A0A6B0ULW0 (Putative secreted protein), Ixodes ricinus

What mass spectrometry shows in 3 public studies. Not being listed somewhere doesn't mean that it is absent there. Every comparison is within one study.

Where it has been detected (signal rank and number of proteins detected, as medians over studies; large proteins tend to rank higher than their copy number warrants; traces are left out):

* hemocytes [#40 of 220 (1 study)]
* eggs [#120 of 210 (1 study)]
* midgut [#490 of 800 (1 study)]